Protein content of lysosomes purified from LYSET-knockout human HEK293T cells (rows 1–216 of 2595)

HEK293T cells lacking LYSET cannot tag lysosomal hydrolases with mannose-6-phosphate, so their lysosomes are short of enzymes and accumulate undegraded material, a model of mucolipidosis. Lysosomes were purified from these cells, grown in light SILAC medium and mixed before purification with heavy-labelled cells. The material was separated by SDS-PAGE and analysed by LC-MS/MS.

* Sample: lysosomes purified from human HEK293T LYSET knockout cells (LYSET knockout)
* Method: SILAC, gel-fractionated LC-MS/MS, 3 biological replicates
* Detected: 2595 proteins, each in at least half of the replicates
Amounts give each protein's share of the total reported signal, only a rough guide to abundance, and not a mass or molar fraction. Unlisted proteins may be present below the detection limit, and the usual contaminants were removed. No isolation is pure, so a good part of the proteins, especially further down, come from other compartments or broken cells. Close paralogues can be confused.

gene	name	amount (ppm)	usual_location
UBB	Polyubiquitin-B	27000	cytoplasm and nucleus
HSPA1A	Heat shock 70 kDa protein 1A	17000	cytoplasm and nucleus
ATP1A1	Sodium/potassium-transporting ATPase subunit alpha-1	16000	cell membrane and basolateral cell membrane
HSPA8	Heat shock cognate 71 kDa protein	13000	cytoplasm and melanosome
HSPD1	60 kDa heat shock protein, mitochondrial	12000	mitochondrion
HSPA5	Endoplasmic reticulum chaperone BiP	11000	endoplasmic reticulum and melanosome
ACTG1	Actin, cytoplasmic 2	10000	
EEF1A1	Elongation factor 1-alpha 1	9800	cytoplasm and nucleus
SLC3A2	Amino acid transporter heavy chain SLC3A2	9300	apical cell membrane and cell membrane
HSP90AA1	Heat shock protein HSP 90-alpha	9000	nucleus and cytoplasm
TFRC	Transferrin receptor protein 1	8800	cell membrane and melanosome
SLC1A5	Neutral amino acid transporter B(0)	8500	cell membrane and melanosome
HSP90B1	Endoplasmin	7600	endoplasmic reticulum and sarcoplasmic reticulum lumen
RAB7A	Ras-related protein Rab-7a	7500	cytoplasmic vesicle and phagosome membrane
LAMP2	Lysosome-associated membrane glycoprotein 2	7300	lysosome and endosome membrane
ENO1	Alpha-enolase	7100	cytoplasm and cell membrane
PLD3	5'-3' exonuclease PLD3	6900	endoplasmic reticulum and lysosome
FLOT1	Flotillin-1	6400	cell membrane and endosome
FLOT2	Flotillin-2	6000	cell membrane and membrane
P4HB	Protein disulfide-isomerase	5600	endoplasmic reticulum and melanosome
ATP6V1A	V-type proton ATPase catalytic subunit A	5400	cytoplasm and cytosol
TSPAN3	Tetraspanin-3	5200	membrane
PDIA3	Protein disulfide-isomerase A3	5100	endoplasmic reticulum and melanosome
GNAI2	Guanine nucleotide-binding protein G(i) subunit alpha-2	5000	cytoplasm and cytoskeleton
PKM	Pyruvate kinase PKM	4800	cytoplasm and nucleus
HSP90AB1	Heat shock protein HSP 90-beta	4700	cytoplasm and melanosome
TAX1BP1	Tax1-binding protein 1	4600	cytoplasm and mitochondrion
GAPDH	Glyceraldehyde-3-phosphate dehydrogenase	4300	cytoplasm and cytosol
EEF2	Elongation factor 2	4300	cytoplasm and nucleus
LDHB	L-lactate dehydrogenase B chain	4300	cytoplasm and mitochondrion
STX12	Syntaxin-12	4200	endosome membrane and Golgi
DSG2	Desmoglein-2	4200	cell membrane and cell junction
CD63	CD63 antigen	4200	cell membrane and lysosome
ITM2B	Integral membrane protein 2B	4200	Golgi and cell membrane
STOM	Stomatin	4200	cell membrane and cytoplasm
PDIA4	Protein disulfide-isomerase A4	3900	endoplasmic reticulum and melanosome
TUBB	Tubulin beta chain	3900	cytoplasm and cytoskeleton
EIF3G	Eukaryotic translation initiation factor 3 subunit G	3800	
FTH1	Ferritin heavy chain	3800	cytoplasm and lysosome
PDIA6	Protein disulfide-isomerase A6	3800	endoplasmic reticulum and cell membrane
PI4K2A	Phosphatidylinositol 4-kinase type 2-alpha	3700	Golgi and membrane raft
IRS4	Insulin receptor substrate 4	3600	cell membrane
ALDOA	Fructose-bisphosphate aldolase A	3600	cytoplasm and myofibril
APP	Amyloid-beta A4 protein	3500	
SCARB1	SCARB1 protein	3500	
APLP2	Amyloid beta precursor like protein 2	3500	cell membrane and nucleus
ATP1B3	Sodium/potassium-transporting ATPase subunit beta-3	3400	apical cell membrane and basolateral cell membrane
CKB	Creatine kinase B-type	3100	cytoplasm and cytosol
IFNGR1	Interferon gamma receptor 1	3100	cell membrane
PDCD6IP	Programmed cell death 6-interacting protein	3100	cytoplasm and cytosol
PRDX1	Peroxiredoxin-1	3000	cytoplasm and melanosome
ATP6V1B2	V-type proton ATPase subunit B, brain isoform	3000	apical cell membrane and melanosome
LAMP1	Lysosome-associated membrane glycoprotein 1	2900	lysosome and endosome membrane
TUBA3C	Tubulin alpha-3C chain	2800	cytoplasm and cytoskeleton
CALCOCO2	Calcium-binding and coiled-coil domain-containing protein 2	2800	cytoplasm and perinuclear region
SDCBP	Syntenin-1	2800	cell junction and focal adhesion
GANAB	Neutral alpha-glucosidase AB	2800	endoplasmic reticulum and Golgi
EEF1A2	Elongation factor 1-alpha 2	2800	endoplasmic reticulum
CANX	Calnexin	2800	endoplasmic reticulum and mitochondrion
CCT8	T-complex protein 1 subunit theta	2800	cytoplasm and cytoskeleton
ATP5F1B	ATP synthase F(1) complex subunit beta, mitochondrial	2700	mitochondrion
H3C1	Histone H3.1	2700	nucleus and chromosome
EEF1G	Elongation factor 1-gamma	2600	
NDFIP1	NEDD4 family-interacting protein 1	2600	endosome membrane and Golgi
H1-4	Histone H1.4	2600	nucleus and chromosome
LDHA	L-lactate dehydrogenase A chain	2500	cytoplasm
ITM2C	Integral membrane protein 2C	2500	lysosome and cell membrane
GAA	Lysosomal alpha-glucosidase	2500	lysosome
YWHAE	14-3-3 protein epsilon	2500	nucleus and cytoplasm
ATP6V1C1	V-type proton ATPase subunit C 1	2400	cytoplasmic vesicle and secretory vesicle
HSPA9	Stress-70 protein, mitochondrial	2400	mitochondrion and nucleus
SCARB2	Lysosome membrane protein 2	2400	lysosome
YWHAQ	14-3-3 protein theta	2400	cytoplasm
FASN	Fatty acid synthase	2400	
PPIB	Peptidyl-prolyl cis-trans isomerase B	2400	virion and endoplasmic reticulum
GNAS	Guanine nucleotide-binding protein G(s) subunit alpha isoforms short	2400	cell membrane
ATP6V0D1	V-type proton ATPase subunit d 1	2400	membrane and lysosome
TMEM59	Transmembrane protein 59	2300	late endosome membrane and lysosome
ATP6V1E1	V-type proton ATPase subunit E 1	2300	apical cell membrane and cytoplasmic vesicle
SQSTM1	Sequestosome-1	2300	cytoplasmic vesicle and autophagosome
APMAP	Adipocyte plasma membrane-associated protein	2300	membrane
GLG1	Golgi apparatus protein 1	2300	Golgi and cytoplasm
VDAC1	Non-selective voltage-gated ion channel VDAC1	2200	mitochondrion and cell membrane
MDH2	Malate dehydrogenase, mitochondrial	2200	mitochondrion
ATP5F1A	ATP synthase F(1) complex subunit alpha, mitochondrial	2200	mitochondrion and cell membrane
PHGDH	D-3-phosphoglycerate dehydrogenase	2200	
DNM1L	Dynamin-1-like protein	2200	cytoplasm and cytosol
SLC25A5	ADP/ATP translocase 2	2200	mitochondrion and membrane
SLC2A1	Solute carrier family 2, facilitated glucose transporter member 1	2200	cell membrane and melanosome
GBA1	Lysosomal acid glucosylceramidase	2100	lysosome
RPN1	Dolichyl-diphosphooligosaccharide--protein glycosyltransferase subunit 1	2100	endoplasmic reticulum and melanosome
SLC38A2	Sodium-coupled neutral amino acid symporter 2	2100	cell membrane
TMEM106B	Transmembrane protein 106B	2000	late endosome membrane and lysosome
EIF4A1	Eukaryotic initiation factor 4A-I	2000	cytoplasm and perinuclear region
VDAC2	Non-selective voltage-gated ion channel VDAC2	2000	mitochondrion and membrane
CCT4	T-complex protein 1 subunit delta	2000	cytoplasm and melanosome
H2AC4	Histone H2A type 1-B/E	2000	nucleus and chromosome
CCT2	T-complex protein 1 subunit beta	2000	cytoplasm
VAMP7	Vesicle-associated membrane protein 7	2000	cytoplasmic vesicle and secretory vesicle membrane
RACGAP1	Rac GTPase-activating protein 1	2000	nucleus and cytoplasm
FTL	Ferritin light chain	2000	cytoplasmic vesicle and autophagosome
SERINC1	Serine incorporator 1	1900	endoplasmic reticulum
GNS	N-acetylglucosamine-6-sulfatase	1900	lysosome
KIF23	Kinesin-like protein KIF23	1900	nucleus and cytoplasm
LAMTOR1	Ragulator complex protein LAMTOR1	1900	lysosome and late endosome membrane
TMEM192	Transmembrane protein 192	1900	lysosome and late endosome
HSPA4	Heat shock 70 kDa protein 4	1900	cytoplasm
EHD4	EH domain-containing protein 4	1900	early endosome membrane and recycling endosome membrane
GNAI3	Guanine nucleotide-binding protein G(i) subunit alpha-3	1900	cytoplasm and cell membrane
BSG	Basigin	1900	melanosome and cell membrane
DNAJC3	DnaJ homolog subfamily C member 3	1900	endoplasmic reticulum
ACTR2	Actin-related protein 2	1900	cytoplasm and cytoskeleton
NCSTN	Nicastrin	1800	membrane and cytoplasmic vesicle membrane
TCP1	T-complex protein 1 subunit alpha	1800	cytoplasm and cytosol
RAB14	Ras-related protein Rab-14	1800	recycling endosome and early endosome membrane
GLB1	Beta-galactosidase	1800	lysosome and cytoplasm
KPNB1	Importin subunit beta-1	1800	cytoplasm and nucleus
PRKAR1A	cAMP-dependent protein kinase type I-alpha regulatory subunit	1800	cell membrane
PHB2	Prohibitin-2	1800	mitochondrion and cytoplasm
SLC7A1	High affinity cationic amino acid transporter 1	1700	cell membrane
PRKCSH	Glucosidase 2 subunit beta	1700	
YWHAZ	14-3-3 protein zeta/delta	1700	cytoplasm and melanosome
PRDX2	Peroxiredoxin-2	1700	cytoplasm
PARP1	Poly [ADP-ribose] polymerase 1	1700	chromosome and nucleus
CALR	Calreticulin	1700	endoplasmic reticulum and cytoplasm
C4A	Complement C4-A	1700	secreted and synapse
PSAP	Prosaposin	1700	lysosome and secreted
PLS3	Plastin-3	1600	cytoplasm
OCLN	Occludin	1600	cell membrane and cell junction
TUFM	Elongation factor Tu, mitochondrial	1600	mitochondrion
FYN	Tyrosine-protein kinase Fyn	1600	cytoplasm and nucleus
CD320	CD320 antigen	1600	cell membrane
NDFIP2	NEDD4 family-interacting protein 2	1600	endosome membrane and Golgi
SERPINH1	Serpin H1	1600	endoplasmic reticulum
PGRMC1	Membrane-associated progesterone receptor component 1	1600	microsome membrane and smooth endoplasmic reticulum membrane
SLIT2	Slit homolog 2 protein	1600	secreted
CXADR	Coxsackievirus and adenovirus receptor	1600	cell membrane and basolateral cell membrane
CCT3	T-complex protein 1 subunit gamma	1500	cytoplasm
GNA11	Guanine nucleotide-binding protein subunit alpha-11	1500	cell membrane and cytoplasm
CCT5	T-complex protein 1 subunit epsilon	1500	cytoplasm and cytoskeleton
WDR6	tRNA (34-2'-O)-methyltransferase regulator WDR6	1500	cytoplasm
ACP2	Lysosomal acid phosphatase	1400	lysosome
CCT6A	T-complex protein 1 subunit zeta	1400	cytoplasm
SCAMP3	Secretory carrier-associated membrane protein 3	1400	membrane
PTPRF	Receptor-type tyrosine-protein phosphatase F	1400	membrane
TUBA1B	Tubulin alpha-1B chain	1400	cytoplasm and cytoskeleton
ATP6AP1	V-type proton ATPase subunit S1	1400	endoplasmic reticulum and cytoplasmic vesicle
ARF4	ADP-ribosylation factor 4	1400	Golgi and membrane
DAG1	Dystroglycan 1	1400	secreted and extracellular space
RAB5C	Ras-related protein Rab-5C	1400	cell membrane and early endosome membrane
EZR	Ezrin	1400	apical cell membrane and cell projection
DDOST	Dolichyl-diphosphooligosaccharide--protein glycosyltransferase 48 kDa subunit	1300	endoplasmic reticulum
SLC19A1	Reduced folate transporter	1300	cell membrane and apical cell membrane
GPC3	Glypican-3	1300	cell membrane
RPN2	Dolichyl-diphosphooligosaccharide--protein glycosyltransferase subunit 2	1300	endoplasmic reticulum
CKAP4	Cytoskeleton-associated protein 4	1300	endoplasmic reticulum and cell membrane
CCT7	T-complex protein 1 subunit eta	1300	cytoplasm
SLC16A1	Monocarboxylate transporter 1	1300	cell membrane and basolateral cell membrane
ATP6V1H	V-type proton ATPase subunit H	1300	cytoplasmic vesicle and clathrin-coated vesicle membrane
PHB1	Prohibitin 1	1300	mitochondrion and nucleus
IMPDH2	Inosine-5'-monophosphate dehydrogenase 2	1300	cytoplasm and nucleus
CALU	Calumenin	1300	endoplasmic reticulum and Golgi
STX7	Syntaxin-7	1300	early endosome membrane
ATP6V0A1	V-type proton ATPase 116 kDa subunit a 1	1300	cytoplasmic vesicle and clathrin-coated vesicle membrane
GFAP	Glial fibrillary acidic protein	1200	
PPIA	Peptidyl-prolyl cis-trans isomerase A	1200	cytoplasm and secreted
SLC7A5	Large neutral amino acids transporter small subunit 1	1200	apical cell membrane and cell membrane
ACVR1B	Activin receptor type-1B	1200	cell membrane
EHD1	EH domain-containing protein 1	1200	recycling endosome membrane and early endosome membrane
RAB5A	Ras-related protein Rab-5A	1200	cell membrane and early endosome membrane
ERP29	Endoplasmic reticulum resident protein 29	1200	endoplasmic reticulum and melanosome
CNP	2',3'-cyclic-nucleotide 3'-phosphodiesterase	1200	membrane and melanosome
TMEM9	Proton-transporting V-type ATPase complex assembly regulator TMEM9	1200	lysosome and late endosome membrane
CFL1	Cofilin-1	1200	nucleus and cytoplasm
GM2A	Ganglioside GM2 activator	1200	lysosome
ANXA2	Annexin A2	1200	secreted and extracellular space
ACTN4	Alpha-actinin-4	1200	nucleus and cytoplasm
ARL8B	ADP-ribosylation factor-like protein 8B	1200	late endosome membrane and lysosome
TGFBR1	TGF-beta receptor type-1	1200	cell membrane and cell junction
NEO1	Neogenin	1200	cell membrane
NCOA4	Nuclear receptor coactivator 4	1100	cytoplasmic vesicle and autophagosome
SLC39A1	Zinc transporter ZIP1	1100	cell membrane and endoplasmic reticulum
AHCY	Adenosylhomocysteinase	1100	cytoplasm and melanosome
SNAP23	Synaptosomal-associated protein 23	1100	cell membrane and synapse
TRAP1	Heat shock protein 75 kDa, mitochondrial	1100	mitochondrion
VCP	Transitional endoplasmic reticulum ATPase	1100	cytoplasm and cytosol
NOTCH2	Neurogenic locus notch homolog protein 2	1100	cell membrane and nucleus
VTI1B	Vesicle transport through interaction with t-SNAREs homolog 1B	1100	early endosome membrane and late endosome membrane
MPZL1	Myelin protein zero-like protein 1	1100	membrane
ATP1A3	Sodium/potassium-transporting ATPase subunit alpha-3	1100	cell membrane
PTPRU	Receptor-type tyrosine-protein phosphatase U	1100	cell junction and cell membrane
RNF149	E3 ubiquitin-protein ligase RNF149	1100	membrane
RCN1	Reticulocalbin-1	1100	endoplasmic reticulum
RAB9A	Ras-related protein Rab-9A	1100	cell membrane and endoplasmic reticulum
MTHFD1	C-1-tetrahydrofolate synthase, cytoplasmic	1100	cytoplasm
EPHA2	Ephrin type-A receptor 2	1100	cell membrane and cell projection
EEF1D	Elongation factor 1-delta	1100	nucleus
ARL8A	ADP-ribosylation factor-like protein 8A	1100	late endosome membrane and lysosome
PTPN1	Tyrosine-protein phosphatase non-receptor type 1	1100	endoplasmic reticulum
PGK1	Phosphoglycerate kinase 1	1100	cytoplasm and cytosol
HSPE1	10 kDa heat shock protein, mitochondrial	1100	mitochondrion
ATP2A2	Sarcoplasmic/endoplasmic reticulum calcium ATPase 2	1000	endoplasmic reticulum and sarcoplasmic reticulum membrane
GLA	Alpha-galactosidase A	1000	lysosome
LAPTM4A	Lysosomal-associated transmembrane protein 4A	1000	endomembrane system
TNFRSF10B	Tumor necrosis factor receptor superfamily member 10B	1000	membrane
NUCB1	Nucleobindin-1	1000	Golgi and cytoplasm
STUB1	E3 ubiquitin-protein ligase CHIP	1000	cytoplasm and nucleus
DNAJA1	DnaJ homolog subfamily A member 1	1000	membrane and cytoplasm
GPI	Glucose-6-phosphate isomerase	1000	cytoplasm and secreted
PPT1	Palmitoyl-protein thioesterase 1	1000	lysosome and secreted
ATP6AP2	Renin receptor	1000	endoplasmic reticulum and lysosome
STARD3NL	STARD3 N-terminal-like protein	1000	late endosome membrane
SLC20A1	Sodium-dependent phosphate transporter 1	1000	cell membrane
HLA-C	HLA class I histocompatibility antigen, C alpha chain	990	cell membrane and endoplasmic reticulum
RALA	Ras-related protein Ral-A	980	cell membrane and cleavage furrow
LSR	Lipolysis-stimulated lipoprotein receptor	980	cell membrane and cell junction

Ubiquitin, heat-shock chaperones and plasma membrane transporters and receptors such as ATP1A1, SLC3A2, SLC1A5 and TFRC rank near the top, in line with membrane proteins and other cargo building up in enzyme-deficient lysosomes. Lysosomal markers LAMP2, RAB7A and CD63 are present, while the luminal hydrolase GUSB is found only at very low levels. The preparation also carries ER, cytosolic and some nuclear proteins, so it is an enriched fraction rather than a pure one. Values are each protein's share of the total protein signal in the preparation, not absolute amounts.